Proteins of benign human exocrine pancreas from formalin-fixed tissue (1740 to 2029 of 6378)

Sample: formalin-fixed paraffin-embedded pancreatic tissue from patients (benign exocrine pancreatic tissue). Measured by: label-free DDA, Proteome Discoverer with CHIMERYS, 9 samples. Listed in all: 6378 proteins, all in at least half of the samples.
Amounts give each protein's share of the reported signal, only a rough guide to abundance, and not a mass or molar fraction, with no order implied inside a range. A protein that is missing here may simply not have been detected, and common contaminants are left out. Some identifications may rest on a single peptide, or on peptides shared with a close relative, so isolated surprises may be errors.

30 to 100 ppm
gene,accession,protein name
ABCC4,O15439,ATP-binding cassette sub-family C member 4
ABLIM1,O14639,Actin-binding LIM protein 1
ACAD8,Q9UKU7,"Isobutyryl-CoA dehydrogenase, mitochondrial"
ACADL,P28330,"Long-chain specific acyl-CoA dehydrogenase, mitochondrial"
ACAP1,Q15027,"Arf-GAP with coiled-coil, ANK repeat and PH domain-containing protein 1"
ACAT2,Q9BWD1,"Acetyl-CoA acetyltransferase, cytosolic"
ACOX1,Q15067,Peroxisomal acyl-coenzyme A oxidase 1
ACSF2,Q96CM8,"Medium-chain acyl-CoA ligase ACSF2, mitochondrial"
ACTA2,P62736,"Actin, aortic smooth muscle"
ACTL6A,O96019,Actin-like protein 6A
ADAM10,O14672,Disintegrin and metalloproteinase domain-containing protein 10
AGA,P20933,N(4)-(beta-N-acetylglucosaminyl)-L-asparaginase
AP2S1,P53680,AP-2 complex subunit sigma
APOE,P02649,Apolipoprotein E
APOOL,Q6UXV4,MICOS complex subunit MIC27
ARFIP1,P53367,Arfaptin-1
ARSA,P15289,Arylsulfatase A
ARX,Q96QS3,Homeobox protein ARX
ATP2B1,P20020,Plasma membrane calcium-transporting ATPase 1
ATP2B4,P23634,Plasma membrane calcium-transporting ATPase 4
ATP8A1,Q9Y2Q0,Phospholipid-transporting ATPase IA
ATXN2L,Q8WWM7,Ataxin-2-like protein
BAG6,P46379,Large proline-rich protein BAG6
BCAM,P50895,Basal cell adhesion molecule
BHLHA15,Q7RTS1,Class A basic helix-loop-helix protein 15
BPHL,Q86WA6,Serine hydrolase BPHL
C6,P13671,Complement component C6
C6orf132,Q5T0Z8,Uncharacterized protein C6orf132
C8G,P07360,Complement component C8 gamma chain
CARHSP1,Q9Y2V2,Calcium-regulated heat-stable protein 1
CAV1,Q03135,Caveolin-1
CBR4,Q8N4T8,3-oxoacyl-[acyl-carrier-protein] reductase
CBX5,P45973,Chromobox protein homolog 5
CCAR1,Q8IX12,Cell division cycle and apoptosis regulator protein 1
CCDC6,Q16204,Coiled-coil domain-containing protein 6
CD59,P13987,CD59 glycoprotein
CDC5L,Q99459,Cell division cycle 5-like protein
CDV3,Q9UKY7,Protein CDV3 homolog
CHMP4B,Q9H444,Charged multivesicular body protein 4b
CHTOP,Q9Y3Y2,Chromatin target of PRMT1 protein
CNN2,Q99439,Calponin-2
COLGALT1,Q8NBJ5,Procollagen galactosyltransferase 1
COPS5,Q92905,COP9 signalosome complex subunit 5
COPS8,Q99627,COP9 signalosome complex subunit 8
CORO1A,P31146,Coronin-1A
CORO2A,Q92828,Coronin-2A
CPNE6,O95741,Copine-6
CPPED1,Q9BRF8,Serine/threonine-protein phosphatase CPPED1
CPQ,Q9Y646,Carboxypeptidase Q
CPSF7,Q8N684,Cleavage and polyadenylation specificity factor subunit 7
CPVL,Q9H3G5,Probable serine carboxypeptidase CPVL
CRIP2,P52943,Cysteine-rich protein 2
CRKL,P46109,Crk-like protein
CRYM,Q14894,Ketimine reductase mu-crystallin
CSNK2B,P67870,Casein kinase II subunit beta
CTTNBP2NL,Q9P2B4,CTTNBP2 N-terminal-like protein
CUL4A,Q13619,Cullin-4A
CYP20A1,Q6UW02,Cytochrome P450 20A1
CYP4F12,Q9HCS2,Cytochrome P450 4F12
DAG1,Q14118,Dystroglycan 1
DAZAP1,Q96EP5,DAZ-associated protein 1
DDX19A,Q9NUU7,ATP-dependent RNA helicase DDX19A
DDX23,Q9BUQ8,Probable ATP-dependent RNA helicase DDX23
DENR,O43583,Density-regulated protein
DES,P17661,Desmin
DGLUCY,Q7Z3D6,"D-glutamate cyclase, mitochondrial"
DHRS1,Q96LJ7,Dehydrogenase/reductase SDR family member 1
DMAC2L,Q99766,"ATP synthase subunit s, mitochondrial"
DNAJA1,P31689,DnaJ homolog subfamily A member 1
DPAGT1,Q9H3H5,UDP-N-acetylglucosamine--dolichyl-phosphate N-acetylglucosaminephosphotransferase
DUSP23,Q9BVJ7,Dual specificity protein phosphatase 23
DYNC1LI1,Q9Y6G9,Cytoplasmic dynein 1 light intermediate chain 1
EARS2,Q5JPH6,"Nondiscriminating glutamyl-tRNA synthetase EARS2, mitochondrial"
EIF2AK2,P19525,"Interferon-induced, double-stranded RNA-activated protein kinase"
EIF2B3,Q9NR50,Translation initiation factor eIF2B subunit gamma
EIF2B4,Q9UI10,Translation initiation factor eIF2B subunit delta
EIF2B5,Q13144,Translation initiation factor eIF2B subunit epsilon
EIF3K,Q9UBQ5,Eukaryotic translation initiation factor 3 subunit K
ELOC,Q15369,Elongin-C
EML3,Q32P44,Echinoderm microtubule-associated protein-like 3
ENO2,P09104,Gamma-enolase
ENOPH1,Q9UHY7,Enolase-phosphatase E1
ENOSF1,Q7L5Y1,Mitochondrial enolase superfamily member 1
EPB41,P11171,Protein 4.1
EPB41L3,Q9Y2J2,Band 4.1-like protein 3
EPS8L2,Q9H6S3,Epidermal growth factor receptor kinase substrate 8-like protein 2
ESYT2,A0FGR8,Extended synaptotagmin-2
EXOC4,Q96A65,Exocyst complex component 4
F11R,Q9Y624,Junctional adhesion molecule A
FAHD1,Q6P587,"Oxaloacetate tautomerase FAHD1, mitochondrial"
FAM107B,Q9H098,Protein FAM107B
FAM98B,Q52LJ0,Protein FAM98B
FERMT2,Q96AC1,Fermitin family homolog 2
FHL1,Q13642,Four and a half LIM domains protein 1
FLNC,Q14315,Filamin-C
FNDC3A,Q9Y2H6,Fibronectin type-III domain-containing protein 3A
FSCN1,Q16658,Fascin
FUNDC2,Q9BWH2,FUN14 domain-containing protein 2
FXR1,P51114,RNA-binding protein FXR1
GAK,O14976,Cyclin-G-associated kinase
GCDH,Q92947,"Glutaryl-CoA dehydrogenase, mitochondrial"
GIGYF2,Q6Y7W6,GRB10-interacting GYF protein 2
GLRX3,O76003,Glutaredoxin-3
GMPS,P49915,GMP synthase [glutamine-hydrolyzing]
GOLGA2,Q08379,Golgin subfamily A member 2
GOLGA3,Q08378,Golgin subfamily A member 3
GOLM1,Q8NBJ4,Golgi membrane protein 1
GOSR1,O95249,Golgi SNAP receptor complex member 1
GPX4,P36969,Phospholipid hydroperoxide glutathione peroxidase GPX4
GSK3B,P49841,Glycogen synthase kinase-3 beta
GTF3C4,Q9UKN8,General transcription factor 3C polypeptide 4
GUSB,P08236,Beta-glucuronidase
H2AC18,Q6FI13,Histone H2A type 2-A
H2BC20P,Q6DN03,Putative histone H2B type 2-C
HDHD5,Q9BXW7,Haloacid dehalogenase-like hydrolase domain-containing 5
HERC4,Q5GLZ8,Probable E3 ubiquitin-protein ligase HERC4
HEXA,P06865,Beta-hexosaminidase subunit alpha
HLA-DRA,P01903,"HLA class II histocompatibility antigen, DR alpha chain"
HMGA1,P17096,High mobility group protein HMG-I/HMG-Y
HMGCS1,Q01581,"Hydroxymethylglutaryl-CoA synthase, cytoplasmic"
HNRNPA0,Q13151,Heterogeneous nuclear ribonucleoprotein A0
HPCAL1,P37235,Hippocalcin-like protein 1
IDH3G,P51553,"Isocitrate dehydrogenase [NAD] subunit gamma, mitochondrial"
IGFBP2,P18065,Insulin-like growth factor-binding protein 2
IGKV2D-29,A0A075B6S2,Immunoglobulin kappa variable 2D-29
IGKV3-20,P01619,Immunoglobulin kappa variable 3-20
IL4I1,Q96RQ9,L-amino-acid oxidase
IMPA1,P29218,Inositol monophosphatase 1
INSR,P06213,Insulin receptor
ITGAV,P06756,Integrin alpha-V
ITIH2,P19823,Inter-alpha-trypsin inhibitor heavy chain H2
KHK,P50053,Ketohexokinase
KLC1,Q07866,Kinesin light chain 1
KPNA6,O60684,Importin subunit alpha-7
L2HGDH,Q9H9P8,"L-2-hydroxyglutarate dehydrogenase, mitochondrial"
LIMS1,P48059,LIM and senescent cell antigen-like-containing domain protein 1
LIN7A,O14910,Protein lin-7 homolog A
LLGL2,Q6P1M3,LLGL scribble cell polarity complex component 2
LRPAP1,P30533,Alpha-2-macroglobulin receptor-associated protein
LSM8,O95777,U6 snRNA-associated Sm-like protein LSm8
LSS,P48449,Lanosterol synthase
LYZ,P61626,Lysozyme C
MAP1B,P46821,Microtubule-associated protein 1B
MAP1S,Q66K74,Microtubule-associated protein 1S
MAPK3,P27361,Mitogen-activated protein kinase 3
MARK2,Q7KZI7,Serine/threonine-protein kinase MARK2
MBOAT7,Q96N66,Membrane-bound acylglycerophosphatidylinositol O-acyltransferase MBOAT7
METAP2,P50579,Methionine aminopeptidase 2
MOV10,Q9HCE1,Helicase MOV-10
MPC2,O95563,Mitochondrial pyruvate carrier 2
MRPS22,P82650,Small ribosomal subunit protein mS22
MRRF,Q96E11,"Ribosome-recycling factor, mitochondrial"
MT-ATP6,P00846,ATP synthase F(0) complex subunit a
MTCH1,Q9NZJ7,Mitochondrial carrier homolog 1
MUC5AC,P98088,Mucin-5AC
MX1,P20591,Interferon-induced GTP-binding protein Mx1
NAA15,Q9BXJ9,"N-alpha-acetyltransferase 15, NatA auxiliary subunit"
NAPRT,Q6XQN6,Nicotinate phosphoribosyltransferase
NDRG2,Q9UN36,Protein NDRG2
NDUFA8,P51970,NADH dehydrogenase [ubiquinone] 1 alpha subcomplex subunit 8
NDUFB1,O75438,NADH dehydrogenase [ubiquinone] 1 beta subcomplex subunit 1
NDUFB11,Q9NX14,"NADH dehydrogenase [ubiquinone] 1 beta subcomplex subunit 11, mitochondrial"
NDUFB4,O95168,NADH dehydrogenase [ubiquinone] 1 beta subcomplex subunit 4
NDUFB7,P17568,NADH dehydrogenase [ubiquinone] 1 beta subcomplex subunit 7
NDUFS4,O43181,"NADH dehydrogenase [ubiquinone] iron-sulfur protein 4, mitochondrial"
NEK9,Q8TD19,Serine/threonine-protein kinase Nek9
NES,P48681,Nestin
NPC2,P61916,NPC intracellular cholesterol transporter 2
NQO2,P16083,Ribosyldihydronicotinamide dehydrogenase [quinone]
NSUN2,Q08J23,RNA cytosine C(5)-methyltransferase NSUN2
NUDT5,Q9UKK9,ADP-sugar pyrophosphatase
NUDT9,Q9BW91,"ADP-ribose pyrophosphatase, mitochondrial"
NUP133,Q8WUM0,Nuclear pore complex protein Nup133
NUP155,O75694,Nuclear pore complex protein Nup155
NUP205,Q92621,Nuclear pore complex protein Nup205
NUP214,P35658,Nuclear pore complex protein Nup214
OAT,P04181,"Ornithine aminotransferase, mitochondrial"
OCIAD1,Q9NX40,OCIA domain-containing protein 1
OGDHL,Q9ULD0,"2-oxoglutarate dehydrogenase-like, mitochondrial"
OLFML3,Q9NRN5,Olfactomedin-like protein 3
PCNA,P12004,Proliferating cell nuclear antigen
PDCD5,O14737,Programmed cell death protein 5
PDP1,Q9P0J1,"[Pyruvate dehydrogenase [acetyl-transferring]]-phosphatase 1, mitochondrial"
PECAM1,P16284,Platelet endothelial cell adhesion molecule
PEF1,Q9UBV8,Peflin
PFKFB2,O60825,"6-phosphofructo-2-kinase/fructose-2,6-bisphosphatase 2"
PFN2,P35080,Profilin-2
PGRMC1,O00264,Membrane-associated progesterone receptor component 1
PI4K2B,Q8TCG2,Phosphatidylinositol 4-kinase type 2-beta
PIK3C2A,O00443,Phosphatidylinositol 4-phosphate 3-kinase C2 domain-containing subunit alpha
PIP4K2C,Q8TBX8,Phosphatidylinositol 5-phosphate 4-kinase type-2 gamma
PLRG1,O43660,Pleiotropic regulator 1
PLS1,Q14651,Plastin-1
PMPCA,Q10713,Mitochondrial-processing peptidase subunit alpha
PNPT1,Q8TCS8,"Polyribonucleotide nucleotidyltransferase 1, mitochondrial"
POLR3B,Q9NW08,DNA-directed RNA polymerase III subunit RPC2
PPIL1,Q9Y3C6,Peptidyl-prolyl cis-trans isomerase-like 1
PPM1G,O15355,Protein phosphatase 1G
PPP4C,P60510,Serine/threonine-protein phosphatase 4 catalytic subunit
PPP5C,P53041,Serine/threonine-protein phosphatase 5
PSME3,P61289,Proteasome activator complex subunit 3
PSPC1,Q8WXF1,Paraspeckle component 1
PTPN23,Q9H3S7,Tyrosine-protein phosphatase non-receptor type 23
PTRH2,Q9Y3E5,"Peptidyl-tRNA hydrolase 2, mitochondrial"
PYGL,P06737,"Glycogen phosphorylase, liver form"
RAB3GAP2,Q9H2M9,Rab3 GTPase-activating protein non-catalytic subunit
RAB5A,P20339,Ras-related protein Rab-5A
RAB5B,P61020,Ras-related protein Rab-5B
RAB8B,Q92930,Ras-related protein Rab-8B
RALB,P11234,Ras-related protein Ral-B
RANBP3,Q9H6Z4,Ran-binding protein 3
RBM3,P98179,RNA-binding protein 3
RBMX,P38159,"RNA-binding motif protein, X chromosome"
RCC2,Q9P258,Protein RCC2
REG3A,Q06141,Regenerating islet-derived protein 3-alpha
RMDN1,Q96DB5,Regulator of microtubule dynamics protein 1
RMDN3,Q96TC7,Regulator of microtubule dynamics protein 3
RSL1D1,O76021,Ribosomal L1 domain-containing protein 1
RTCA,O00442,RNA 3'-terminal phosphate cyclase
RUFY1,Q96T51,RUN and FYVE domain-containing protein 1
RUSF1,Q96GQ5,RUS family member 1
SDR39U1,Q9NRG7,Epimerase family protein SDR39U1
SERPINA4,P29622,Kallistatin
SERPINF1,P36955,Pigment epithelium-derived factor
SFXN3,Q9BWM7,Sideroflexin-3
SGPL1,O95470,Sphingosine-1-phosphate lyase 1
SH3GLB1,Q9Y371,Endophilin-B1
SHTN1,A0MZ66,Shootin-1
SLC2A1,P11166,"Solute carrier family 2, facilitated glucose transporter member 1"
SLC35A2,P78381,UDP-galactose translocator
SMARCC2,Q8TAQ2,SWI/SNF complex subunit SMARCC2
SMPDL3B,Q92485,Acid sphingomyelinase-like phosphodiesterase 3b
SMU1,Q2TAY7,WD40 repeat-containing protein SMU1
SNAP91,O60641,Clathrin coat assembly protein AP180
SNRPE,P62304,Small nuclear ribonucleoprotein E
SNTB2,Q13425,Beta-2-syntrophin
SNX1,Q13596,Sorting nexin-1
SON,P18583,Protein SON
SPRYD4,Q8WW59,SPRY domain-containing protein 4
SRP19,P09132,Signal recognition particle 19 kDa protein
SRSF9,Q13242,Serine/arginine-rich splicing factor 9
STAU1,O95793,Double-stranded RNA-binding protein Staufen homolog 1
STK39,Q9UEW8,STE20/SPS1-related proline-alanine-rich protein kinase
STX5,Q13190,Syntaxin-5
SUGT1,Q9Y2Z0,Protein SGT1 homolog
SULT1A1,P50225,Sulfotransferase 1A1
SUMF2,Q8NBJ7,Inactive C-alpha-formylglycine-generating enzyme 2
SUN2,Q9UH99,SUN domain-containing protein 2
SUPT16H,Q9Y5B9,FACT complex subunit SPT16
SUPV3L1,Q8IYB8,"ATP-dependent RNA helicase SUPV3L1, mitochondrial"
SYNE2,Q8WXH0,Nesprin-2
TBC1D24,Q9ULP9,TBC1 domain family member 24
TBC1D8B,Q0IIM8,TBC1 domain family member 8B
TBCD,Q9BTW9,Tubulin-specific chaperone D
TBCEL,Q5QJ74,Tubulin-specific chaperone cofactor E-like protein
TCERG1,O14776,Transcription elongation regulator 1
THBS1,P07996,Thrombospondin-1
TIAL1,Q01085,Nucleolysin TIAR
TIMM9,Q9Y5J7,Mitochondrial import inner membrane translocase subunit Tim9
TJP1,Q07157,Tight junction protein 1
TMEM167A,Q8TBQ9,Protein kish-A
TMEM263,Q8WUH6,Transmembrane protein 263
TMOD3,Q9NYL9,Tropomodulin-3
TMX1,Q9H3N1,Thioredoxin-related transmembrane protein 1
TOP2B,Q02880,DNA topoisomerase 2-beta
TP53I3,Q53FA7,Quinone oxidoreductase PIG3
TRIQK,Q629K1,Triple QxxK/R motif-containing protein
TSNAX,Q99598,Translin-associated protein X
TTC1,Q99614,Tetratricopeptide repeat protein 1
TTLL12,Q14166,Tubulin--tyrosine ligase-like protein 12
TXNDC12,O95881,Thioredoxin domain-containing protein 12
U2AF1,Q01081,Splicing factor U2AF 35 kDa subunit
UAP1,Q16222,UDP-N-acetylhexosamine pyrophosphorylase
UBE2I,P63279,SUMO-conjugating enzyme UBC9
UBQLN2,Q9UHD9,Ubiquilin-2
UBQLN4,Q9NRR5,Ubiquilin-4
UBTF,P17480,Nucleolar transcription factor 1
UCHL5,Q9Y5K5,Ubiquitin carboxyl-terminal hydrolase isozyme L5
UNC45A,Q9H3U1,Protein unc-45 homolog A
UQCR10,Q9UDW1,Cytochrome b-c1 complex subunit 9
UXS1,Q8NBZ7,UDP-glucuronic acid decarboxylase 1
VASP,P50552,Vasodilator-stimulated phosphoprotein
VBP1,P61758,Prefoldin subunit 3
VKORC1,Q9BQB6,Vitamin K epoxide reductase complex subunit 1
VTI1A,Q96AJ9,Vesicle transport through interaction with t-SNAREs homolog 1A
WASHC4,Q2M389,WASH complex subunit 4
WDR11,Q9BZH6,WD repeat-containing protein 11
XPO4,Q9C0E2,Exportin-4
ZC3HAV1,Q7Z2W4,Zinc finger CCCH-type antiviral protein 1
ZRANB2,O95218,Zinc finger Ran-binding domain-containing protein 2